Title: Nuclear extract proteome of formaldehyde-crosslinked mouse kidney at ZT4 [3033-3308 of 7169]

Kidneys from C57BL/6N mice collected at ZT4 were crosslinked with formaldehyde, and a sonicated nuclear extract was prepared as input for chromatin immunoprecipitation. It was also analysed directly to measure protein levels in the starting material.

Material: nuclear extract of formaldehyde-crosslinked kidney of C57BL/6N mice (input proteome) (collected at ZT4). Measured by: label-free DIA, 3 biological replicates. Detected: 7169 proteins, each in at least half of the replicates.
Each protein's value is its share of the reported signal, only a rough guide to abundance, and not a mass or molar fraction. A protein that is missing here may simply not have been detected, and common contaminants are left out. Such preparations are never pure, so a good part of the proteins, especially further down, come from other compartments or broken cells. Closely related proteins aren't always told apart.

rank,gene,description,share (ppm),usual location
3033,Lyar,Cell growth-regulating nucleolar protein,25,nucleus and nucleolus
3034,Ide,Insulin-degrading enzyme,25,cytoplasm and cytosol
3035,Arhgef12,Rho guanine nucleotide exchange factor 12,25,cytoplasm and membrane
3036,Wdr33,pre-mRNA 3' end processing protein WDR33,25,nucleus
3037,Ddhd2,Triacylglycerol hydrolase DDHD2,25,cytoplasm and cytosol
3038,Pycard,Apoptosis-associated speck-like protein containing a CARD,25,cytoplasm and inflammasome
3039,Tradd,Tumor necrosis factor receptor type 1-associated DEATH domain protein,25,nucleus and cytoplasm
3040,Ap2a1,AP-2 complex subunit alpha-1,25,cell membrane and membrane
3041,Mrps15,Small ribosomal subunit protein uS15m,25,mitochondrion
3042,Mvp,Major vault protein,25,cytoplasm and nucleus
3043,Bag3,BAG family molecular chaperone regulator 3,25,nucleus and cytoplasm
3044,Col3a1,Collagen alpha-1(III) chain,25,secreted and extracellular space
3045,Hsd11b1,11-beta-hydroxysteroid dehydrogenase 1,25,endoplasmic reticulum
3046,Abraxas2,BRISC complex subunit Abraxas 2,25,cytoplasm and nucleus
3047,Arl8b,ADP-ribosylation factor-like protein 8B,25,late endosome membrane and lysosome
3048,Nisch,Nischarin,25,cell membrane and cytoplasm
3049,Gng5,Guanine nucleotide-binding protein G(I)/G(S)/G(O) subunit gamma-5,25,cell membrane
3050,Exosc5,Exosome complex component RRP46,25,nucleus and nucleolus
3051,Arhgef1,Rho guanine nucleotide exchange factor 1,25,cytoplasm and membrane
3052,Ubqln4,Ubiquilin-4,25,nucleus and cytoplasm
3053,Exoc2,Exocyst complex component 2,25,midbody and midbody ring
3054,Chil3,Chitinase-like protein 3,25,secreted and rough endoplasmic reticulum lumen
3055,Dut,Deoxyuridine 5'-triphosphate nucleotidohydrolase,25,nucleus
3056,Sparc,SPARC,25,secreted and extracellular space
3057,Tbc1d1,TBC1 domain family member 1,25,nucleus
3058,Aoah,Acyloxyacyl hydrolase,25,secreted and cytoplasmic vesicle
3059,Acss3,"Acyl-CoA synthetase short-chain family member 3, mitochondrial",25,mitochondrion
3060,Thbd,Thrombomodulin,25,membrane
3061,Enpp3,Ectonucleotide pyrophosphatase/phosphodiesterase family member 3,25,cell membrane and apical cell membrane
3062,Pnpt1,"Polyribonucleotide nucleotidyltransferase 1, mitochondrial",25,cytoplasm and mitochondrion
3063,Rab11fip4,Rab11 family-interacting protein 4,25,recycling endosome membrane and cleavage furrow
3064,Aqp2,Aquaporin-2,25,apical cell membrane and basolateral cell membrane
3065,Egf,Pro-epidermal growth factor,25,membrane
3066,Mtres1,Mitochondrial transcription rescue factor 1,25,mitochondrion
3067,Ipo7,Importin-7,25,cytoplasm and nucleus
3068,Pax2,Paired box protein Pax-2,25,nucleus
3069,L3hypdh,Trans-L-3-hydroxyproline dehydratase,25,
3070,Rac2,Ras-related C3 botulinum toxin substrate 2,25,cytoplasm and membrane
3071,Tbl1x,F-box-like/WD repeat-containing protein TBL1X,25,nucleus
3072,Tysnd1,Peroxisomal leader peptide-processing protease,25,peroxisome
3073,Smarca5,SWI/SNF-related matrix-associated actin-dependent regulator of chromatin subfamily A member 5,25,nucleus and chromosome
3074,Znf330,Zinc finger protein 330,25,nucleus and nucleolus
3075,Ccdc198,Factor associated with metabolism and energy,25,cell membrane and cytoplasmic vesicle
3076,Pum2,Pumilio homolog 2,25,cytoplasm and cytoplasmic granule
3077,Stt3a,Dolichyl-diphosphooligosaccharide--protein glycosyltransferase subunit STT3A,25,endoplasmic reticulum
3078,Rsl1d1,Ribosomal L1 domain-containing protein 1,25,nucleus and nucleolus
3079,Dnajc2,DnaJ homolog subfamily C member 2,25,nucleus and cytoplasm
3080,Diablo,Diablo IAP-binding mitochondrial protein,25,mitochondrion and cytoplasm
3081,Zranb2,Zinc finger Ran-binding domain-containing protein 2,24,nucleus
3082,Ppt2,Lysosomal thioesterase PPT2,24,lysosome
3083,Fam20b,Glycosaminoglycan xylosylkinase,24,Golgi
3084,Trmt10c,tRNA methyltransferase 10 homolog C,24,mitochondrion
3085,Adh5,Alcohol dehydrogenase class-3,24,cytoplasm
3086,Tle5,TLE family member 5,24,nucleus
3087,Abcf2,ATP-binding cassette sub-family F member 2,24,
3088,Myof,Myoferlin,24,cell membrane and nucleus
3089,Morf4l1,Mortality factor 4-like protein 1,24,nucleus
3090,Retsat,"All-trans-retinol 13,14-reductase",24,endoplasmic reticulum
3091,Igfbp5,Insulin-like growth factor-binding protein 5,24,secreted and cytoplasm
3092,Cntrl,Centriolin,24,cytoplasm and cytoskeleton
3093,Snx21,Sorting nexin-21,24,cytoplasmic vesicle membrane and early endosome membrane
3094,Ncoa7,Nuclear receptor coactivator 7,24,nucleus
3095,Mtnd4,NADH-ubiquinone oxidoreductase chain 4,24,mitochondrion
3096,Cstf2t,Cleavage stimulation factor subunit 2 tau variant,24,nucleus
3097,Gramd1b,Protein Aster-B,24,endoplasmic reticulum and cell membrane
3098,Bst1,ADP-ribosyl cyclase/cyclic ADP-ribose hydrolase 2,24,cell membrane
3099,Dnajc24,DnaJ homolog subfamily C member 24,24,cytoplasm and cytoskeleton
3100,Gna11,Guanine nucleotide-binding protein subunit alpha-11,24,cell membrane and cytoplasm
3101,Ccdc93,Coiled-coil domain-containing protein 93,24,early endosome
3102,Ncbp1,Nuclear cap-binding protein subunit 1,24,nucleus and cytoplasm
3103,Abcf1,ATP-binding cassette sub-family F member 1,24,cytoplasm and nucleus
3104,Arfgef2,Brefeldin A-inhibited guanine nucleotide-exchange protein 2,24,cytoplasm and membrane
3105,Ciao3,Cytosolic iron-sulfur assembly component 3,24,
3106,Gpc1,Glypican-1,24,cell membrane and endosome
3107,Ube2g2,Ubiquitin-conjugating enzyme E2 G2,24,endoplasmic reticulum and lipid droplet
3108,Bles03,UPF0696 protein C11orf68 homolog,24,
3109,Znf148,Zinc finger protein 148,24,nucleus
3110,Rnf113a2,Ring finger protein 113A2,24,
3111,Arhgap12,Rho GTPase-activating protein 12,24,
3112,Fmod,Fibromodulin,24,secreted and extracellular space
3113,Commd7,COMM domain-containing protein 7,24,cytoplasmic vesicle
3114,Rbm26,RNA-binding protein 26,24,
3115,Kif13b,Kinesin family member 13B,24,
3116,Bms1,"BMS1 homolog, ribosome assembly protein (Yeast)",24,
3117,Hamp,Hepcidin,24,secreted
3118,Wdfy3,WD repeat and FYVE domain-containing protein 3,24,nucleus and cytoplasm
3119,Ank1,Ankyrin-1,24,cytoplasm and cytoskeleton
3120,Lims2,LIM and senescent cell antigen-like-containing domain protein 2,24,cell junction and focal adhesion
3121,Pdk1,"[Pyruvate dehydrogenase (acetyl-transferring)] kinase isozyme 1, mitochondrial",24,mitochondrion
3122,Srp14,Signal recognition particle 14 kDa protein,24,cytoplasm
3123,Taf7,Transcription initiation factor TFIID subunit 7,24,nucleus
3124,Tmem205,Transmembrane protein 205,24,membrane
3125,Dhrs3,Short-chain dehydrogenase/reductase 3,24,membrane
3126,Ppig,Peptidyl-prolyl cis-trans isomerase G,24,nucleus
3127,Cyp2u1,Cytochrome P450 2U1,24,endoplasmic reticulum and microsome membrane
3128,Dcaf7,DDB1- and CUL4-associated factor 7,24,cytoplasm and nucleus
3129,Abce1,ATP-binding cassette sub-family E member 1,24,cytoplasm and mitochondrion
3130,Mrps24,Small ribosomal subunit protein uS3m,24,mitochondrion
3131,Golga3,Golgin subfamily A member 3,24,cytoplasm and Golgi
3132,Wdr55,WD repeat-containing protein 55,24,nucleus and nucleolus
3133,Washc1,WASH complex subunit 1,24,early endosome membrane and recycling endosome membrane
3134,Nhsl2,NHS-like protein 2,24,
3135,Tsnax,Translin-associated protein X,24,cytoplasm and perinuclear region
3136,Tor1aip2,Torsin-1A-interacting protein 2,24,endoplasmic reticulum and nucleus
3137,Ttc1,Tetratricopeptide repeat protein 1,23,
3138,Acat3,Acetyl-Coenzyme A acetyltransferase 3,23,
3139,Ube3a,Ubiquitin-protein ligase E3A,23,cytoplasm and nucleus
3140,Rad21,Double-strand-break repair protein rad21 homolog,23,nucleus and chromosome
3141,Ubr3,E3 ubiquitin-protein ligase UBR3,23,membrane
3142,Stmn1,Stathmin,23,cytoplasm and cytoskeleton
3143,Prpf6,Pre-mRNA-processing factor 6,23,nucleus and nucleoplasm
3144,Tsn,Translin,23,cytoplasm and nucleus
3145,Eml6,Echinoderm microtubule-associated protein-like 6,23,cytoplasm and cytoskeleton
3146,Atp6v0a1,V-type proton ATPase 116 kDa subunit a 1,23,cytoplasmic vesicle and clathrin-coated vesicle membrane
3147,Exoc1,Exocyst complex component 1,23,midbody and midbody ring
3148,Rad23a,UV excision repair protein RAD23 homolog A,23,nucleus
3149,Chmp6,Charged multivesicular body protein 6,23,endomembrane system and endosome membrane
3150,Tns3,Tensin-3,23,cell junction and focal adhesion
3151,Taf9b,Transcription initiation factor TFIID subunit 9B,23,nucleus
3152,Polr2b,DNA-directed RNA polymerase II subunit RPB2,23,nucleus
3153,Cyp2f2,Cytochrome P450 2F2,23,endoplasmic reticulum and microsome membrane
3154,Tmub1,Transmembrane and ubiquitin-like domain-containing protein 1,23,membrane and postsynaptic cell membrane
3155,Serping1,Plasma protease C1 inhibitor,23,secreted
3156,Slc25a25,Mitochondrial adenyl nucleotide antiporter SLC25A25,23,mitochondrion
3157,Timm10b,Mitochondrial import inner membrane translocase subunit Tim10 B,23,mitochondrion
3158,Ralgapb,Ral GTPase-activating protein subunit beta,23,
3159,Slc27a1,Long-chain fatty acid transport protein 1,23,cell membrane and mitochondrion
3160,Kank3,KN motif and ankyrin repeat domain-containing protein 3,23,
3161,Meak7,MTOR-associated protein MEAK7,23,membrane and cytoplasm
3162,Aatf,Protein AATF,23,nucleus and nucleolus
3163,Fen1,Flap endonuclease 1,23,nucleus and nucleolus
3164,Cdkn2aip,CDKN2A-interacting protein,23,nucleus and nucleoplasm
3165,Ifitm3,Interferon-induced transmembrane protein 3,23,cell membrane and late endosome membrane
3166,Fcsk,L-fucose kinase,23,
3167,Arl1,ADP-ribosylation factor-like protein 1,23,Golgi and membrane
3168,Ptbp2,Polypyrimidine tract-binding protein 2,23,nucleus
3169,Strn4,Striatin-4,23,cytoplasm and membrane
3170,2900026A02Rik,"Isoform of Q8BRV5, RIKEN cDNA 2900026A02 gene",23,
3171,Ppt1,Palmitoyl-protein thioesterase 1,23,lysosome and secreted
3172,Tubb1,Tubulin beta-1 chain,23,cytoplasm and cytoskeleton
3173,Vrk3,Serine/threonine-protein kinase VRK3,23,nucleus and cytoplasm
3174,Ppih,Peptidyl-prolyl cis-trans isomerase H,23,nucleus and cytoplasm
3175,Nop16,Nucleolar protein 16,23,nucleus and nucleolus
3176,Abhd12,Lysophosphatidylserine lipase ABHD12,23,endoplasmic reticulum and mitochondrion
3177,Exoc3l2,Exocyst complex component 3-like 2,23,
3178,Mink1,Misshapen-like kinase 1,23,cytoplasm and postsynaptic density
3179,Cfb,Complement factor B,23,secreted and cell surface
3180,Usp7,Ubiquitin carboxyl-terminal hydrolase 7,23,nucleus and cytoplasm
3181,Dcun1d1,DCN1-like protein 1,23,nucleus and cytoplasm
3182,Fmr1,Fragile X messenger ribonucleoprotein 1,23,cytoplasm and cytoplasmic ribonucleoprotein granule
3183,Uba6,Ubiquitin-like modifier-activating enzyme 6,23,
3184,Ermp1,Endoplasmic reticulum metallopeptidase 1,23,endoplasmic reticulum
3185,Shoc2,Leucine-rich repeat protein SHOC-2,23,cytoplasm and nucleus
3186,Vezf1,Vascular endothelial zinc finger 1,23,
3187,Dmap1,DNA methyltransferase 1-associated protein 1,23,nucleus and cytoplasm
3188,Rufy1,RUN and FYVE domain-containing protein 1,23,early endosome membrane
3189,Ccdc51,Mitochondrial potassium channel,23,mitochondrion
3190,Polr2e,"DNA-directed RNA polymerases I, II, and III subunit RPABC1",23,nucleus and nucleolus
3191,Mrpl2,Large ribosomal subunit protein uL2m,23,mitochondrion
3192,Treh,Trehalase,23,cell membrane
3193,Nudt16l1,Tudor-interacting repair regulator protein,23,nucleus
3194,Pde12,"2',5'-phosphodiesterase 12",23,mitochondrion
3195,Abcb7,"Iron-sulfur clusters transporter ABCB7, mitochondrial",23,mitochondrion
3196,Rbx1,E3 ubiquitin-protein ligase RBX1,23,cytoplasm and nucleus
3197,Slc30a1,Proton-coupled zinc antiporter SLC30A1,23,cell membrane and basolateral cell membrane
3198,Smad4,Mothers against decapentaplegic homolog 4,23,cytoplasm and nucleus
3199,Supv3l1,"ATP-dependent RNA helicase SUPV3L1, mitochondrial",23,nucleus and mitochondrion
3200,Stx16,Syntaxin-16,23,Golgi
3201,Htra1,Serine protease HTRA1,23,cell membrane and secreted
3202,Glod5,Glyoxalase domain-containing protein 5,23,
3203,Akap1,"A-kinase anchor protein 1, mitochondrial",23,mitochondrion and endoplasmic reticulum
3204,Pi4ka,Phosphatidylinositol 4-kinase alpha,23,cytoplasm and cell membrane
3205,Polr1d,DNA-directed RNA polymerases I and III subunit RPAC2,23,nucleus and nucleolus
3206,Synrg,Synergin gamma,23,cytoplasm and cytosol
3207,Mthfsl,5-formyltetrahydrofolate cyclo-ligase,23,
3208,Gca,Grancalcin,23,cytoplasm and cytoplasmic granule membrane
3209,Eif4g3,Eukaryotic translation initiation factor 4 gamma 3,23,
3210,Ppp1r2,Protein phosphatase inhibitor 2,23,
3211,Rai1,Retinoic acid-induced protein 1,23,cytoplasm and nucleus
3212,Dctn5,Dynactin subunit 5,23,cytoplasm and cytoskeleton
3213,Emc6,ER membrane protein complex subunit 6,22,endoplasmic reticulum
3214,Gosr2,Golgi SNAP receptor complex member 2,22,Golgi and endoplasmic reticulum
3215,Rab17,Ras-related protein Rab-17,22,recycling endosome membrane and melanosome
3216,Nectin2,Nectin-2,22,cell membrane
3217,Gmppb,Mannose-1-phosphate guanylyltransferase catalytic subunit beta,22,cytoplasm
3218,Pphln1,Periphilin-1,22,nucleus and cytoplasm
3219,Plau,Urokinase-type plasminogen activator,22,secreted
3220,Srr,Serine racemase,22,
3221,Bcl7a,B-cell CLL/lymphoma 7 protein family member A,22,
3222,Prune1,Exopolyphosphatase PRUNE1,22,cytoplasm and nucleus
3223,Gfus,GDP-L-fucose synthase,22,
3224,Chchd2,Coiled-coil-helix-coiled-coil-helix domain-containing protein 2,22,nucleus and mitochondrion
3225,Ptrhd1,Putative peptidyl-tRNA hydrolase PTRHD1,22,
3226,Glb1l,Beta-galactosidase-1-like protein,22,secreted
3227,Rilpl1,RILP-like protein 1,22,cytoplasm and cytosol
3228,Fgfr4,Fibroblast growth factor receptor 4,22,cell membrane and endosome
3229,Mbd3,Methyl-CpG-binding domain protein 3,22,nucleus and chromosome
3230,Stk39,STE20/SPS1-related proline-alanine-rich protein kinase,22,cytoplasm and nucleus
3231,Fut9,4-galactosyl-N-acetylglucosaminide 3-alpha-L-fucosyltransferase 9,22,Golgi
3232,Ppp5c,Serine/threonine-protein phosphatase 5,22,nucleus and cytoplasm
3233,Mfap2,Microfibrillar-associated protein 2,22,secreted and extracellular space
3234,Hsd17b12,Very-long-chain 3-oxoacyl-CoA reductase,22,endoplasmic reticulum
3235,Cbs,Cystathionine beta-synthase,22,cytoplasm and nucleus
3236,Slc12a7,Solute carrier family 12 member 7,22,cell membrane
3237,Lsm7,U6 snRNA-associated Sm-like protein LSm7,22,nucleus
3238,Jchain,Immunoglobulin J chain,22,secreted
3239,Fkbp15,FK506-binding protein 15,22,cytoplasm and cell projection
3240,Cdc42bpb,Serine/threonine-protein kinase MRCK beta,22,cytoplasm and cell membrane
3241,Larp4b,La-related protein 4B,22,cytoplasm and cytosol
3242,Golm2,Protein GOLM2,22,membrane
3243,Tsr2,Pre-rRNA-processing protein TSR2 homolog,22,
3244,Ufsp1,Ufm1-specific protease 1,22,cytoplasm and cytosol
3245,Trim3,Tripartite motif-containing protein 3,22,cytoplasm and early endosome
3246,Rab5b,Ras-related protein Rab-5B,22,cell membrane and early endosome membrane
3247,Cpa3,Mast cell carboxypeptidase A,22,cytoplasmic vesicle and secretory vesicle
3248,Ckm,Creatine kinase M-type,22,cytoplasm
3249,Vps52,Vacuolar protein sorting-associated protein 52 homolog,22,Golgi and endosome membrane
3250,Selenoo,"Protein adenylyltransferase SelO, mitochondrial",22,mitochondrion
3251,Lipe,Hormone-sensitive lipase,22,cell membrane and membrane
3252,Luzp1,Leucine zipper protein 1,22,cytoplasm and cytoskeleton
3253,Coq4,"Ubiquinone biosynthesis protein COQ4 homolog, mitochondrial",22,mitochondrion
3254,Myo7b,Unconventional myosin-VIIb,22,cytoplasm and cytoskeleton
3255,Palm3,Paralemmin-3,22,cytoplasm and cell membrane
3256,Gna13,Guanine nucleotide-binding protein subunit alpha-13,22,membrane and melanosome
3257,Usp4,Ubiquitin carboxyl-terminal hydrolase 4,22,cytoplasm and nucleus
3258,Ca15,Carbonic anhydrase 15,22,secreted
3259,Aldh1b1,"Aldehyde dehydrogenase X, mitochondrial",22,mitochondrion
3260,Mideas,Mitotic deacetylase associated SANT domain protein,22,
3261,Ap3m1,AP-3 complex subunit mu-1,22,Golgi and cytoplasmic vesicle membrane
3262,Magt1,Dolichyl-diphosphooligosaccharide--protein glycosyltransferase subunit MAGT1,22,cell membrane and endoplasmic reticulum
3263,Fmo2,Dimethylaniline monooxygenase [N-oxide-forming] 2,22,microsome membrane and endoplasmic reticulum
3264,Dlg3,Disks large homolog 3,22,
3265,Tssc4,U5 small nuclear ribonucleoprotein TSSC4,22,nucleus and cytoplasm
3266,Snap47,Synaptosomal-associated protein 47,22,endomembrane system and cytoplasm
3267,Ccdc91,Coiled-coil domain-containing protein 91,22,membrane and Golgi
3268,Ufd1,Ubiquitin recognition factor in ER-associated degradation protein 1,22,nucleus and cytoplasm
3269,Fbxl15,F-box/LRR-repeat protein 15,22,cytoplasm
3270,Pnpla6,Patatin-like phospholipase domain-containing protein 6,22,endoplasmic reticulum
3271,Plaat3,Phospholipase A and acyltransferase 3,22,cell membrane and cytoplasm
3272,Syap1,Synapse-associated protein 1,22,cytoplasm and perinuclear region
3273,Adam17,Disintegrin and metalloproteinase domain-containing protein 17,22,cell membrane and secreted
3274,Plcl2,Inactive phospholipase C-like protein 2,22,cytoplasm
3275,Max,Protein max,22,nucleus and cell projection
3276,Rigi,Antiviral innate immune response receptor RIG-I,22,cytoplasm and cell projection
3277,Rpusd3,Mitochondrial mRNA pseudouridine synthase Rpusd3,22,mitochondrion
3278,Ap3s1,AP-3 complex subunit sigma-1,22,Golgi and cytoplasmic vesicle membrane
3279,Pard3b,Partitioning defective 3 homolog B,22,endomembrane system and cell junction
3280,Galns,N-acetylgalactosamine-6-sulfatase,22,lysosome
3281,Ndufa11,NADH dehydrogenase [ubiquinone] 1 alpha subcomplex subunit 11,22,mitochondrion
3282,Slu7,Pre-mRNA-splicing factor SLU7,22,nucleus and cytoplasm
3283,Zmpste24,CAAX prenyl protease 1 homolog,22,endoplasmic reticulum and nucleus
3284,Ptgs1,Prostaglandin G/H synthase 1,22,microsome membrane and endoplasmic reticulum
3285,Rnaseh2a,Ribonuclease H2 subunit A,22,nucleus
3286,Vps33a,Vacuolar protein sorting-associated protein 33A,22,cytoplasmic vesicle and late endosome membrane
3287,Ghdc,GH3 domain-containing protein,22,endoplasmic reticulum and nucleus
3288,Tax1bp3,Tax1-binding protein 3,22,cytoplasm and nucleus
3289,Ebag9,Receptor-binding cancer antigen expressed on SiSo cells,22,Golgi
3290,Chgb,Secretogranin-1,22,secreted
3291,Tmlhe,"Trimethyllysine dioxygenase, mitochondrial",22,mitochondrion
3292,Yeats4,YEATS domain-containing protein 4,22,nucleus
3293,Clns1a,Methylosome subunit pICln,22,cytoplasm and cytosol
3294,Cul1,Cullin-1,22,
3295,Prpsap2,Phosphoribosyl pyrophosphate synthase-associated protein 2,22,
3296,Aebp1,Adipocyte enhancer-binding protein 1,22,secreted and cytoplasm
3297,Kctd12,BTB/POZ domain-containing protein KCTD12,22,presynaptic cell membrane and postsynaptic cell membrane
3298,Lsm6,U6 snRNA-associated Sm-like protein LSm6,22,cytoplasm and nucleus
3299,D3Ertd751e,UPF0462 protein C4orf33 homolog,22,
3300,Acot1,Acyl-coenzyme A thioesterase 1,21,cytoplasm and cytosol
3301,Alad,Delta-aminolevulinic acid dehydratase,21,cytoplasm and cytosol
3302,Htatip2,Protein HTATIP2,21,cytoplasm
3303,Galt,Galactose-1-phosphate uridylyltransferase,21,
3304,Baz1b,Tyrosine-protein kinase BAZ1B,21,nucleus
3305,Eml2,Echinoderm microtubule-associated protein-like 2,21,cytoplasm and cytoskeleton
3306,Renbp,N-acylglucosamine 2-epimerase,21,
3307,Irf3,Interferon regulatory factor 3,21,cytoplasm and nucleus
3308,Thtpa,Thiamine-triphosphatase,21,cytoplasm